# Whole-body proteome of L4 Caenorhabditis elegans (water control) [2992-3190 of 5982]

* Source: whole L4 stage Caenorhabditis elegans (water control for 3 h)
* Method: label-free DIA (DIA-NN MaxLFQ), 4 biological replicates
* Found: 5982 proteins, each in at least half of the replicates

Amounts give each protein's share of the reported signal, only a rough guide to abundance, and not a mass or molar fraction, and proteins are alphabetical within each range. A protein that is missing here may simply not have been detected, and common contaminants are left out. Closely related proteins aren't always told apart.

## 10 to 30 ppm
* Probable glycerol-3-phosphate acyltransferase, mitochondrial (acl-6)
* Putative acid phosphatase 1 (acp-1)
* Acyl-CoA synthetase 7 (acs-7)
* RNA-binding protein asd-2 (asd-2)
* B0001.1a
* B0041.2a
* clec family, C-type lectin (B0218.6a)
* Methyltransf_21 domain-containing protein (BE0003N10.6a)
* HpcH_HpaI domain-containing protein (C01G10.7)
* C01G8.3
* C02F4.4
* C03H5.3a
* Probable oligoribonuclease (C08B6.8)
* C16C2.2a
* BSD domain-containing protein (C16C2.4a)
* uS12 prolyl 3-hydroxylase (C17G10.1)
* C17H12.2
* C18D11.1
* C24A3.4
* Peptidase_S24 domain-containing protein (C24H11.6)
* Integral membrane protein 2 (C25F6.7a)
* SUI1 domain-containing protein (C25H3.4)
* CCHC-type domain-containing protein (C27B7.5)
* JmjC domain-containing protein (C27F2.9)
* RING-type domain-containing protein (C28G1.5b)
* C30F12.5a
* Thioredoxin domain-containing protein (C30H6.8)
* 60S ribosome subunit biogenesis protein NIP7 homolog (C43E11.9)
* Phosphate transporter (C48A7.2a)
* DNA-directed RNA polymerase III subunit RPC3 (C48E7.2)
* GTP cyclohydrolase 1 (cat-4)
* ATPase family protein 2 homolog (cdc-48.3)
* Probable cyclin-dependent kinase 9 (cdk-9)
* Chromo domain-containing protein cec-1 (cec-1)
* Chromo domain-containing protein cec-3 (cec-3)
* Ceramide kinase 1 (cerk-1)
* Calpain clp-4 (clp-4)
* Conserved oligomeric Golgi complex subunit 4 (cogc-4)
* Cuticle collagen 49 (col-49)
* Cullin-3 (cul-3)
* Cytokinesis defective protein 7 (cyk-7)
* D2005.5
* ABC1 domain-containing protein (D2023.6)
* Mitochondrial import inner membrane translocase subunit Tim8 (ddp-1)
* Serine/threonine-protein kinase dkf-1 (dkf-1)
* Probable dynein light chain 2, cytoplasmic (dlc-2)
* Cuticle collagen dpy-10 (dpy-10)
* Condensin complex subunit 1 (dpy-28)
* Dystrophin-1 (dys-1)
* Carboxypeptidase E (egl-21)
* Cytochrome P450 family (F01D5.9)
* Alpha-1,3\/1,6-mannosyltransferase ALG2 (F09E5.2)
* MFS domain-containing protein (F10D7.2)
* Uncharacterized protein F10E9.4 (F10E9.4)
* UPF0376 protein F10G2.1 (F10G2.1)
* Col_cuticle_N domain-containing protein (F11G11.12)
* Serum response factor-binding protein 1 (F18C12.3)
* F20G4.1
* F21C10.10
* F22D6.6
* Kinesin-like protein (F23B12.8a)
* Ubiquitin-like domain-containing protein (F25D7.2)
* Lipid droplet-associated hydrolase (F26A3.1)
* F29C6.1a
* Sugar phosphate phosphatase (F31D4.2)
* Rab-GAP TBC domain-containing protein (F32B6.8b)
* F33H2.2
* F36A2.8
* RIIa domain-containing protein (F39H12.3)
* Acireductone dioxygenase (F42F12.4)
* F42G10.1
* MIP18 family protein F45G2.10 (F45G2.10)
* Skp1-related protein (F46A9.4)
* WD_REPEATS_REGION domain-containing protein (F49D11.1)
* Non-specific serine\/threonine protein kinase (F52C12.6a)
* Flavin-containing monooxygenase (F53F4.5a)
* PHD-type domain-containing protein (F53H1.4a)
* F55C7.7a
* RRM domain-containing protein (F56A8.6)
* Skp1-related protein (F56B3.12)
* F56C9.7
* Putative pyridoxamine 5'-phosphate oxidase (F57B9.1)
* F57B9.7a
* F58F9.3b
* Ribonuclease H1 (F59A6.6a)
* Oxaloacetate tautomerase fahd-1, mitochondrial (fahd-1)
* Cytoplasmic FMR1-interacting protein homolog (gex-2)
* Female germline-specific tumor suppressor gld-1 (gld-1)
* Putative polypeptide N-acetylgalactosaminyltransferase 10 (gly-10)
* Guanine nucleotide-binding protein alpha-12 subunit (gpa-12)
* RNA helicase (H20J04.4b)
* Glucuronosyltransferase (H23N18.1)
* AB hydrolase-1 domain-containing protein (K01A2.5a)
* K01D12.6
* K07A12.1
* Aurora kinase (K07C11.2)
* Flavin-containing monooxygenase (K08C7.2)
* Saposin B-type domain-containing protein (K09F5.3)
* K11C4.5a
* Kinesin-like protein (K11D9.1a)
* Piwi-like protein (K12B6.1)
* Lipoyl synthase, mitochondrial (lias-1)
* Lon protease homolog 2, peroxisomal (lonp-2)
* Protein-lysine N-methyltransferase M142.8 (M142.8)
* Beta-lactamase domain-containing protein (M28.6)
* Endoribonuclease (M60.2)
* MAP kinase-activated protein kinase mak-2 (mak-2)
* Ankyrin repeat and KH domain-containing protein mask-1 (mask-1)
* Mitoferrin (mfn-1)
* Mitochondrial sorting homolog (mspn-1)
* Phosphatidylinositol-3,5-bisphosphate 3-phosphatase mtm-1 (mtm-1)
* Putative nudix hydrolase 6 (ndx-6)
* Neprilysin-1 (nep-1)
* 5-cytosine rRNA methyltransferase nsun-4 (nsun-4)
* Serine/threonine-protein kinase pak-1 (pak-1)
* Multidrug resistance protein pgp-1 (pgp-1)
* Protein arginine N-methyltransferase 7 (prmt-7)
* Peroxidasin homolog pxn-1 (pxn-1)
* Nitric oxide synthase-interacting protein homolog (R05G6.4)
* ATP-dependent (S)-NAD(P)H-hydrate dehydratase (R107.2)
* R11.1
* RanBD1 domain-containing protein (R12C12.2)
* R12C12.9a
* Putative tRNA (cytidine(32)/guanosine(34)-2'-O)-methyltransferase (R74.7)
* Ras-related protein Rab-3 (rab-3)
* Probable DNA-directed RNA polymerases I and III subunit RPAC2 (rpac-19)
* DNA-directed RNA polymerase II subunit rpb-9 (rpb-9)
* Exocyst complex component 2 (sec-5)
* Dual specificity mitogen-activated protein kinase kinase sek-1 (sek-1)
* Sex muscle abnormal protein 5 (sem-5)
* Pre-mRNA-splicing factor SLU7 (sluh-7)
* Regulator of nonsense transcripts 1 (smg-2)
* Signal transducing adapter molecule 1 (stam-1)
* Steroidogenic acute regulatory-like protein 1 (strl-1)
* Protein kinase domain-containing protein (T01G5.1)
* T03D8.2
* T03F1.11
* T05E7.1
* T06F4.1a
* Protein argonaute (T07D3.7a)
* Saposin B-type domain-containing protein (T08A9.12)
* SpoU_methylase domain-containing protein (T14B4.1)
* T16G12.5
* WW domain-containing protein (T21D12.3)
* Protein MAK10 homolog (T23B12.4)
* Protein LTV1 homolog (T23D8.3)
* T26C5.2
* RWD domain-containing protein (T26E3.4)
* Transducer of Cdc42-dependent actin assembly protein 1 homolog (toca-1)
* Protein-tyrosine sulfotransferase A (tpst-1)
* Trafficking protein particle complex subunit 3 homolog (trpp-3)
* Probable tubulin polyglutamylase ttll-15 (ttll-15)
* NEDD8-conjugating enzyme ubc-12 (ubc-12)
* Ubiquitin carboxyl-terminal hydrolase usp-48 (usp-48)
* tRNA endonuclease vms-1 (vms-1)
* Molybdopterin molybdotransferase (W01A11.6)
* W03D8.8
* W06E11.1
* W07G4.3
* ZnMc domain-containing protein (W09D12.1a)
* Y106G6H.8
* Thymidylate synthase (Y110A7A.4)
* U4\/U6 small nuclear ribonucleoprotein Prp31 (Y110A7A.8)
* WD_REPEATS_REGION domain-containing protein (Y111B2A.12a)
* ADP-ribosylation factor 6 (Y116A8C.12)
* MFS domain-containing protein (Y15E3A.4)
* Y32H12A.2a
* Tyrosine-protein phosphatase (Y41D4A.5)
* Abhydrolase_3 domain-containing protein (Y45F10A.3a)
* Y48A5A.3a
* DNA topoisomerase (Y48C3A.14a)
* HECT domain-containing protein (Y48G8AL.1a)
* Tyrosine-protein phosphatase (Y48G9A.9a)
* Y49F6B.1a
* Guided entry of tail-anchored proteins factor 1 (Y50D4A.2a)
* Amidase domain-containing protein (Y53F4B.18)
* BRO1 domain-containing protein (Y53H1C.2a)
* GDT1 family protein (Y54F10AL.1a)
* Y54G11A.1
* Y55F3AR.1
* Ion_trans domain-containing protein (Y55F3C.3c)
* Y57A10A.13
* Copper transport protein (Y58A7A.1b)
* Y66H1A.3
* Y67H2A.1
* SEC7 domain-containing protein (Y6B3A.1a)
* Ubiquitin carboxyl-terminal hydrolase (Y71A12B.9)
* Maleylacetoacetate isomerase (Y71F9AL.5)
* Y73E7A.8
* SOSS complex subunit A homolog (Y92H12A.4a)
* Low molecular weight phosphotyrosine protein phosphatase (Y94H6A.7)
* PITH domain-containing protein ZK353.9 (ZK353.9)
* HORMA domain-containing protein (ZK381.1a)
* Signal recognition particle 9 kDa protein (ZK512.4)
* Leucine--tRNA ligase (ZK524.3a)
* Uncharacterized protein ZK632.12 (ZK632.12)
* Oxidored_FMN domain-containing protein (ZK742.4)
* HIT-type domain-containing protein (ZK856.9)
* Serine/threonine-protein kinase zyg-8 (zyg-8)